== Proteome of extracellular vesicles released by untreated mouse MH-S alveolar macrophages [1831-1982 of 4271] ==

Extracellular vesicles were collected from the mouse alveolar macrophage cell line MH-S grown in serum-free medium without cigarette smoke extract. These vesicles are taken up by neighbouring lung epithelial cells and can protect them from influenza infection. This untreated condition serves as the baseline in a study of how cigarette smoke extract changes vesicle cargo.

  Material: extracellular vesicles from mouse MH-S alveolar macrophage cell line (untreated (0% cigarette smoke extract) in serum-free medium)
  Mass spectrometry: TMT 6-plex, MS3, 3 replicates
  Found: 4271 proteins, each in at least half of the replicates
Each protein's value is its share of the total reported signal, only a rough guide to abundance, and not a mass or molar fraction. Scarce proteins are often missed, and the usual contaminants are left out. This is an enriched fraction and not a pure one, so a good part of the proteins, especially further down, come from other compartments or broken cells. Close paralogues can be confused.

{"rank": 1831, "gene": "Mapk14", "name": "Mitogen-activated protein kinase 14", "abundance (ppm)": 110, "known location": "cytoplasm and nucleus"}
{"rank": 1832, "gene": "Lhpp", "name": "Phospholysine phosphohistidine inorganic pyrophosphate phosphatase", "abundance (ppm)": 110, "known location": "cytoplasm and nucleus"}
{"rank": 1833, "gene": "Hirip3", "name": "HIRA-interacting protein 3", "abundance (ppm)": 110, "known location": "nucleus"}
{"rank": 1834, "gene": "Nckap5l", "name": "Nck-associated protein 5-like", "abundance (ppm)": 110, "known location": "cytoplasm and cytoskeleton"}
{"rank": 1835, "gene": "Lypla1", "name": "Acyl-protein thioesterase 1", "abundance (ppm)": 110, "known location": "cytoplasm and cell membrane"}
{"rank": 1836, "gene": "Ube2v2", "name": "Ubiquitin-conjugating enzyme E2 variant 2", "abundance (ppm)": 110, "known location": ""}
{"rank": 1837, "gene": "Galns", "name": "N-acetylgalactosamine-6-sulfatase", "abundance (ppm)": 110, "known location": "lysosome"}
{"rank": 1838, "gene": "Ncf1", "name": "Neutrophil cytosol factor 1", "abundance (ppm)": 110, "known location": "cytoplasm and cytosol"}
{"rank": 1839, "gene": "Rab3a", "name": "RAB3A, member RAS oncogene family, isoform CRA_a", "abundance (ppm)": 110, "known location": ""}
{"rank": 1840, "gene": "Dcxr", "name": "L-xylulose reductase", "abundance (ppm)": 110, "known location": "membrane and apical cell membrane"}
{"rank": 1841, "gene": "Vps16", "name": "Vacuolar protein sorting-associated protein 16 homolog", "abundance (ppm)": 110, "known location": "late endosome membrane and lysosome"}
{"rank": 1842, "gene": "Babam1", "name": "BRISC and BRCA1-A complex member 1", "abundance (ppm)": 110, "known location": "cytoplasm and nucleus"}
{"rank": 1843, "gene": "Rab3gap1", "name": "Rab3 GTPase-activating protein catalytic subunit", "abundance (ppm)": 110, "known location": "cytoplasm and endoplasmic reticulum"}
{"rank": 1844, "gene": "Pmpca", "name": "Uncharacterized protein", "abundance (ppm)": 110, "known location": ""}
{"rank": 1845, "gene": "Sept8", "name": "Septin-8", "abundance (ppm)": 100, "known location": ""}
{"rank": 1846, "gene": "Prim1", "name": "DNA primase", "abundance (ppm)": 100, "known location": ""}
{"rank": 1847, "gene": "Lactb2", "name": "Endoribonuclease LACTB2", "abundance (ppm)": 100, "known location": "mitochondrion"}
{"rank": 1848, "gene": "U2af1", "name": "MCG14259, isoform CRA_a", "abundance (ppm)": 100, "known location": ""}
{"rank": 1849, "gene": "Sorbs1", "name": "Sorbin and SH3 domain-containing protein 1", "abundance (ppm)": 100, "known location": "cell junction and adherens junction"}
{"rank": 1850, "gene": "Daglb", "name": "Diacylglycerol lipase-beta", "abundance (ppm)": 100, "known location": "cell membrane"}
{"rank": 1851, "gene": "Nudcd2", "name": "NudC domain-containing protein 2", "abundance (ppm)": 100, "known location": "chromosome and centromere"}
{"rank": 1852, "gene": "Rrp9", "name": "U3 small nucleolar RNA-interacting protein 2", "abundance (ppm)": 100, "known location": "nucleus and nucleolus"}
{"rank": 1853, "gene": "Vps26b", "name": "Vacuolar protein sorting-associated protein 26B", "abundance (ppm)": 100, "known location": "cytoplasm and membrane"}
{"rank": 1854, "gene": "Dhx36", "name": "ATP-dependent DNA/RNA helicase DHX36", "abundance (ppm)": 100, "known location": "nucleus and cytoplasm"}
{"rank": 1855, "gene": "Akap13", "name": "A-kinase anchor protein 13", "abundance (ppm)": 100, "known location": ""}
{"rank": 1856, "gene": "Ate1", "name": "Arginyl-tRNA--protein transferase 1", "abundance (ppm)": 100, "known location": ""}
{"rank": 1857, "gene": "Supt6h", "name": "Transcription elongation factor SPT6", "abundance (ppm)": 100, "known location": "nucleus"}
{"rank": 1858, "gene": "Spn", "name": "MCG145268, isoform CRA_a", "abundance (ppm)": 100, "known location": ""}
{"rank": 1859, "gene": "Nfia", "name": "Nuclear factor 1", "abundance (ppm)": 100, "known location": ""}
{"rank": 1860, "gene": "Psmb9", "name": "Proteasome subunit beta type-9", "abundance (ppm)": 100, "known location": "cytoplasm and nucleus"}
{"rank": 1861, "gene": "Thumpd1", "name": "THUMP domain-containing protein 1", "abundance (ppm)": 100, "known location": ""}
{"rank": 1862, "gene": "Purb", "name": "Transcriptional regulator protein Pur-beta", "abundance (ppm)": 100, "known location": "nucleus"}
{"rank": 1863, "gene": "Ppme1", "name": "Protein phosphatase methylesterase 1", "abundance (ppm)": 100, "known location": ""}
{"rank": 1864, "gene": "Msh6", "name": "DNA mismatch repair protein", "abundance (ppm)": 100, "known location": ""}
{"rank": 1865, "gene": "H1fx", "name": "H1 histone family, member X", "abundance (ppm)": 100, "known location": ""}
{"rank": 1866, "gene": "Rnaseh2b", "name": "Ribonuclease H2 subunit B", "abundance (ppm)": 100, "known location": "nucleus"}
{"rank": 1867, "gene": "Csda", "name": "DbpA murine homologue", "abundance (ppm)": 100, "known location": ""}
{"rank": 1868, "gene": "Clec5a", "name": "C-type lectin domain family 5 member A", "abundance (ppm)": 100, "known location": "cell membrane"}
{"rank": 1869, "gene": "Exoc2", "name": "Exocyst complex component 2", "abundance (ppm)": 100, "known location": "midbody and midbody ring"}
{"rank": 1870, "gene": "Acss2", "name": "Uncharacterized protein", "abundance (ppm)": 100, "known location": ""}
{"rank": 1871, "gene": "Rfc4", "name": "Replication factor C subunit 4", "abundance (ppm)": 100, "known location": ""}
{"rank": 1872, "gene": "Arhgap1", "name": "Uncharacterized protein", "abundance (ppm)": 100, "known location": ""}
{"rank": 1873, "gene": "Nagk", "name": "N-acetylglucosamine kinase, isoform CRA_c", "abundance (ppm)": 100, "known location": ""}
{"rank": 1874, "gene": "Serpinb9", "name": "Leukocyte elastase inhibitor", "abundance (ppm)": 100, "known location": ""}
{"rank": 1875, "gene": "Lmbrd2", "name": "G-protein coupled receptor-associated protein LMBRD2", "abundance (ppm)": 100, "known location": "cell membrane"}
{"rank": 1876, "gene": "Chp1", "name": "Calcineurin B homologous protein 1", "abundance (ppm)": 100, "known location": "nucleus and cytoplasm"}
{"rank": 1877, "gene": "Trip12", "name": "E3 ubiquitin-protein ligase TRIP12", "abundance (ppm)": 100, "known location": ""}
{"rank": 1878, "gene": "Dnph1", "name": "5-hydroxymethyl-dUMP N-hydrolase", "abundance (ppm)": 100, "known location": "cytoplasm and nucleus"}
{"rank": 1879, "gene": "1110059G10Rik", "name": "Uncharacterized protein KIAA1143 homolog", "abundance (ppm)": 100, "known location": ""}
{"rank": 1880, "gene": "Rras", "name": "Ras-related protein R-Ras", "abundance (ppm)": 100, "known location": "cell membrane"}
{"rank": 1881, "gene": "Slc12a2", "name": "Solute carrier family 12 member 2", "abundance (ppm)": 100, "known location": ""}
{"rank": 1882, "gene": "Nop16", "name": "Nucleolar protein 16", "abundance (ppm)": 100, "known location": "nucleus and nucleolus"}
{"rank": 1883, "gene": "Smarcc2", "name": "SWI/SNF complex subunit SMARCC2", "abundance (ppm)": 100, "known location": ""}
{"rank": 1884, "gene": "Sms", "name": "Spermine synthase", "abundance (ppm)": 100, "known location": ""}
{"rank": 1885, "gene": "Chlsn", "name": "Cholesin", "abundance (ppm)": 100, "known location": "secreted"}
{"rank": 1886, "gene": "Hip1", "name": "Huntingtin-interacting protein 1", "abundance (ppm)": 100, "known location": "cytoplasm and nucleus"}
{"rank": 1887, "gene": "Igsf8", "name": "Immunoglobulin superfamily member 8", "abundance (ppm)": 100, "known location": "cell membrane"}
{"rank": 1888, "gene": "Stk3", "name": "Serine/threonine-protein kinase 3", "abundance (ppm)": 100, "known location": ""}
{"rank": 1889, "gene": "Anp32b", "name": "Acidic leucine-rich nuclear phosphoprotein 32 family member B", "abundance (ppm)": 100, "known location": "nucleus"}
{"rank": 1890, "gene": "Snrpd1", "name": "Small nuclear ribonucleoprotein Sm D1", "abundance (ppm)": 100, "known location": "cytoplasm and cytosol"}
{"rank": 1891, "gene": "Sephs1", "name": "Selenide, water dikinase 1", "abundance (ppm)": 100, "known location": "cell membrane and nucleus"}
{"rank": 1892, "gene": "Rbm28", "name": "RNA binding motif protein 28", "abundance (ppm)": 100, "known location": ""}
{"rank": 1893, "gene": "Zbtb8os", "name": "Protein archease", "abundance (ppm)": 100, "known location": ""}
{"rank": 1894, "gene": "Vps39", "name": "MVAM6", "abundance (ppm)": 100, "known location": ""}
{"rank": 1895, "gene": "Hnrnpa0", "name": "Heterogeneous nuclear ribonucleoprotein A0", "abundance (ppm)": 100, "known location": "nucleus"}
{"rank": 1896, "gene": "Sltm", "name": "SAFB-like transcription modulator", "abundance (ppm)": 100, "known location": "nucleus"}
{"rank": 1897, "gene": "Cpsf7", "name": "Cleavage and polyadenylation specificity factor subunit 7", "abundance (ppm)": 99, "known location": "nucleus and cytoplasm"}
{"rank": 1898, "gene": "Agfg2", "name": "Arf-GAP domain and FG repeat-containing protein 2", "abundance (ppm)": 99, "known location": ""}
{"rank": 1899, "gene": "Sh3pxd2b", "name": "SH3 and PX domains 2B", "abundance (ppm)": 99, "known location": ""}
{"rank": 1900, "gene": "Tbc1d1", "name": "TBC1 domain family member 1", "abundance (ppm)": 99, "known location": "nucleus"}
{"rank": 1901, "gene": "Sntb2", "name": "Syntrophin, basic 2", "abundance (ppm)": 99, "known location": ""}
{"rank": 1902, "gene": "Ifit3", "name": "Interferon-induced protein with tetratricopeptide repeats 3", "abundance (ppm)": 99, "known location": ""}
{"rank": 1903, "gene": "Adam15", "name": "Disintegrin and metalloproteinase domain-containing protein 15", "abundance (ppm)": 99, "known location": "endomembrane system and cell junction"}
{"rank": 1904, "gene": "Taok1", "name": "non-specific serine/threonine protein kinase", "abundance (ppm)": 99, "known location": ""}
{"rank": 1905, "gene": "Arf5", "name": "ADP-ribosylation factor 5", "abundance (ppm)": 99, "known location": "Golgi and cytoplasm"}
{"rank": 1906, "gene": "Chaf1a", "name": "Chromatin assembly factor 1 subunit A", "abundance (ppm)": 99, "known location": "nucleus"}
{"rank": 1907, "gene": "Ifrd1", "name": "Interferon-related developmental regulator 1", "abundance (ppm)": 99, "known location": ""}
{"rank": 1908, "gene": "Tbc1d10b", "name": "TBC1 domain family member 10B", "abundance (ppm)": 98, "known location": "cytoplasm"}
{"rank": 1909, "gene": "Pold1", "name": "DNA polymerase", "abundance (ppm)": 98, "known location": ""}
{"rank": 1910, "gene": "Slc6a12", "name": "Transporter", "abundance (ppm)": 98, "known location": ""}
{"rank": 1911, "gene": "Bod1l", "name": "Biorientation of chromosomes in cell division protein 1-like 1", "abundance (ppm)": 98, "known location": "chromosome"}
{"rank": 1912, "gene": "Cfl2", "name": "Cofilin-2", "abundance (ppm)": 98, "known location": "nucleus and cytoplasm"}
{"rank": 1913, "gene": "Kif3a", "name": "Kinesin-like protein KIF3A", "abundance (ppm)": 97, "known location": "cytoplasm and cytoskeleton"}
{"rank": 1914, "gene": "Mob1b", "name": "MOB kinase activator 1B", "abundance (ppm)": 97, "known location": "cytoplasm and nucleus"}
{"rank": 1915, "gene": "Lamtor3", "name": "Ragulator complex protein LAMTOR3", "abundance (ppm)": 97, "known location": "late endosome membrane"}
{"rank": 1916, "gene": "Slc4a2", "name": "Anion exchange protein", "abundance (ppm)": 97, "known location": ""}
{"rank": 1917, "gene": "Grk2", "name": "Beta-adrenergic receptor kinase 1", "abundance (ppm)": 97, "known location": "cytoplasm and cell membrane"}
{"rank": 1918, "gene": "Emc8", "name": "Uncharacterized protein", "abundance (ppm)": 97, "known location": ""}
{"rank": 1919, "gene": "Rrp1", "name": "Rrp1 protein", "abundance (ppm)": 97, "known location": ""}
{"rank": 1920, "gene": "Zng1", "name": "Zinc-regulated GTPase metalloprotein activator 1", "abundance (ppm)": 97, "known location": "nucleus"}
{"rank": 1921, "gene": "Zfml", "name": "Zinc finger protein 638", "abundance (ppm)": 97, "known location": ""}
{"rank": 1922, "gene": "Fnta", "name": "Uncharacterized protein", "abundance (ppm)": 97, "known location": ""}
{"rank": 1923, "gene": "Dffa", "name": "DNA fragmentation factor subunit alpha", "abundance (ppm)": 96, "known location": "cytoplasm"}
{"rank": 1924, "gene": "Pde12", "name": "2',5'-phosphodiesterase 12", "abundance (ppm)": 96, "known location": "mitochondrion"}
{"rank": 1925, "gene": "Bst2", "name": "Bone marrow stromal antigen 2", "abundance (ppm)": 96, "known location": "Golgi and cell membrane"}
{"rank": 1926, "gene": "Sf3b5", "name": "Splicing factor 3B subunit 5", "abundance (ppm)": 96, "known location": "nucleus"}
{"rank": 1927, "gene": "Phactr4", "name": "Phosphatase and actin regulator 4", "abundance (ppm)": 96, "known location": "cytoplasm and cell projection"}
{"rank": 1928, "gene": "Mms19", "name": "MMS19 nucleotide excision repair protein homolog", "abundance (ppm)": 96, "known location": "nucleus and cytoplasm"}
{"rank": 1929, "gene": "Wdr6", "name": "tRNA (34-2'-O)-methyltransferase regulator WDR6", "abundance (ppm)": 96, "known location": "cytoplasm"}
{"rank": 1930, "gene": "Lsg1", "name": "Large subunit GTPase 1 homolog", "abundance (ppm)": 96, "known location": "cytoplasm and endoplasmic reticulum"}
{"rank": 1931, "gene": "Vps41", "name": "Vacuolar protein sorting-associated protein 41 homolog", "abundance (ppm)": 96, "known location": "endosome membrane and late endosome membrane"}
{"rank": 1932, "gene": "Arrb2", "name": "Uncharacterized protein", "abundance (ppm)": 96, "known location": ""}
{"rank": 1933, "gene": "Cd72", "name": "B-cell differentiation antigen CD72", "abundance (ppm)": 96, "known location": ""}
{"rank": 1934, "gene": "Clcn5", "name": "H(+)/Cl(-) exchange transporter 5", "abundance (ppm)": 96, "known location": "Golgi and endosome membrane"}
{"rank": 1935, "gene": "Lyn", "name": "Tyrosine-protein kinase", "abundance (ppm)": 96, "known location": ""}
{"rank": 1936, "gene": "H2ac15", "name": "Histone H2A type 1-K", "abundance (ppm)": 96, "known location": "nucleus and chromosome"}
{"rank": 1937, "gene": "Thoc2", "name": "THO complex subunit 2", "abundance (ppm)": 96, "known location": "nucleus and cytoplasm"}
{"rank": 1938, "gene": "Ubqln1", "name": "Ubiquilin-1", "abundance (ppm)": 96, "known location": "nucleus and cytoplasm"}
{"rank": 1939, "gene": "Snw1", "name": "SNW domain-containing protein 1", "abundance (ppm)": 96, "known location": ""}
{"rank": 1940, "gene": "Mthfd1l", "name": "Monofunctional C1-tetrahydrofolate synthase, mitochondrial", "abundance (ppm)": 96, "known location": "mitochondrion"}
{"rank": 1941, "gene": "Sf3b4", "name": "Splicing factor 3B subunit 4", "abundance (ppm)": 95, "known location": "nucleus"}
{"rank": 1942, "gene": "Slc6a6", "name": "Sodium- and chloride-dependent taurine transporter", "abundance (ppm)": 95, "known location": "cell membrane"}
{"rank": 1943, "gene": "Dnajb11", "name": "DnaJ homolog subfamily B member 11", "abundance (ppm)": 95, "known location": "endoplasmic reticulum"}
{"rank": 1944, "gene": "Slc16a10", "name": "Slc16a10 protein", "abundance (ppm)": 95, "known location": ""}
{"rank": 1945, "gene": "Utp4", "name": "U3 small nucleolar RNA-associated protein 4 homolog", "abundance (ppm)": 95, "known location": "nucleus and nucleolus"}
{"rank": 1946, "gene": "Gtf2i", "name": "General transcription factor II-I", "abundance (ppm)": 95, "known location": ""}
{"rank": 1947, "gene": "Gclm", "name": "Uncharacterized protein", "abundance (ppm)": 95, "known location": ""}
{"rank": 1948, "gene": "Acyp1", "name": "Acylphosphatase", "abundance (ppm)": 95, "known location": ""}
{"rank": 1949, "gene": "Suclg1", "name": "Succinate--CoA ligase [ADP/GDP-forming] subunit alpha, mitochondrial", "abundance (ppm)": 95, "known location": "mitochondrion"}
{"rank": 1950, "gene": "Skic2", "name": "Superkiller complex protein 2", "abundance (ppm)": 95, "known location": "nucleus and cytoplasm"}
{"rank": 1951, "gene": "Eif4e", "name": "Uncharacterized protein", "abundance (ppm)": 95, "known location": ""}
{"rank": 1952, "gene": "Otulin", "name": "Ubiquitin thioesterase otulin", "abundance (ppm)": 94, "known location": "cytoplasm"}
{"rank": 1953, "gene": "Ccdc86", "name": "Coiled-coil domain-containing protein 86", "abundance (ppm)": 94, "known location": "nucleus and chromosome"}
{"rank": 1954, "gene": "Tacc3", "name": "Transforming acidic coiled-coil-containing protein 3", "abundance (ppm)": 94, "known location": "cytoplasm and cytoskeleton"}
{"rank": 1955, "gene": "Prpsap1", "name": "MCG6846, isoform CRA_c", "abundance (ppm)": 94, "known location": ""}
{"rank": 1956, "gene": "Myef2", "name": "Myelin expression factor 2", "abundance (ppm)": 94, "known location": ""}
{"rank": 1957, "gene": "Lsm6", "name": "U6 snRNA-associated Sm-like protein LSm6", "abundance (ppm)": 94, "known location": "cytoplasm and nucleus"}
{"rank": 1958, "gene": "Dnajb1", "name": "DnaJ homolog subfamily B member 1", "abundance (ppm)": 94, "known location": ""}
{"rank": 1959, "gene": "Fmnl1", "name": "Formin-like 1, isoform CRA_c", "abundance (ppm)": 94, "known location": ""}
{"rank": 1960, "gene": "Gpn1", "name": "GPN-loop GTPase 1", "abundance (ppm)": 94, "known location": "cytoplasm and nucleus"}
{"rank": 1961, "gene": "Il1rap", "name": "Interleukin-1 receptor accessory protein", "abundance (ppm)": 93, "known location": "cell membrane and secreted"}
{"rank": 1962, "gene": "Gpx1", "name": "Glutathione peroxidase 1", "abundance (ppm)": 93, "known location": "cytoplasm and mitochondrion"}
{"rank": 1963, "gene": "Cstf3", "name": "Cleavage stimulation factor subunit 3", "abundance (ppm)": 93, "known location": "nucleus"}
{"rank": 1964, "gene": "Tollip", "name": "Toll-interacting protein", "abundance (ppm)": 93, "known location": "cytoplasm and endosome"}
{"rank": 1965, "gene": "Cbl", "name": "Casitas B-lineage lymphoma", "abundance (ppm)": 93, "known location": ""}
{"rank": 1966, "gene": "Ppp2ca", "name": "Serine/threonine-protein phosphatase 2A catalytic subunit alpha isoform", "abundance (ppm)": 93, "known location": "cytoplasm and nucleus"}
{"rank": 1967, "gene": "Ctsl", "name": "Uncharacterized protein", "abundance (ppm)": 93, "known location": ""}
{"rank": 1968, "gene": "Pus1", "name": "tRNA pseudouridine synthase", "abundance (ppm)": 93, "known location": ""}
{"rank": 1969, "gene": "Gnl1", "name": "Guanine nucleotide-binding protein-like 1", "abundance (ppm)": 93, "known location": ""}
{"rank": 1970, "gene": "Commd5", "name": "COMM domain-containing protein 5", "abundance (ppm)": 93, "known location": "nucleus and cytoplasm"}
{"rank": 1971, "gene": "Dusp3", "name": "Dual-specificity protein phosphatase 3", "abundance (ppm)": 93, "known location": ""}
{"rank": 1972, "gene": "Blnk", "name": "B-cell linker protein", "abundance (ppm)": 93, "known location": "cytoplasm and cell membrane"}
{"rank": 1973, "gene": "Serpinb6b", "name": "NK13", "abundance (ppm)": 93, "known location": ""}
{"rank": 1974, "gene": "Tut4", "name": "Terminal uridylyltransferase 4", "abundance (ppm)": 92, "known location": "nucleus and cytoplasm"}
{"rank": 1975, "gene": "Sra1", "name": "Steroid receptor RNA activator 1", "abundance (ppm)": 92, "known location": "nucleus and cytoplasm"}
{"rank": 1976, "gene": "Pola1", "name": "DNA polymerase alpha catalytic subunit", "abundance (ppm)": 92, "known location": "nucleus and cytoplasm"}
{"rank": 1977, "gene": "Dnpep", "name": "Uncharacterized protein", "abundance (ppm)": 92, "known location": ""}
{"rank": 1978, "gene": "4931406C07Rik", "name": "Ester hydrolase C11orf54 homolog", "abundance (ppm)": 92, "known location": "nucleus and cytoplasm"}
{"rank": 1979, "gene": "Fam114a2", "name": "Protein FAM114A2", "abundance (ppm)": 92, "known location": ""}
{"rank": 1980, "gene": "Npepl1", "name": "Probable aminopeptidase NPEPL1", "abundance (ppm)": 92, "known location": ""}
{"rank": 1981, "gene": "Rad50", "name": "DNA repair protein RAD50", "abundance (ppm)": 92, "known location": "nucleus and chromosome"}
{"rank": 1982, "gene": "Bzw2", "name": "eIF5-mimic protein 1", "abundance (ppm)": 92, "known location": "cytoplasm"}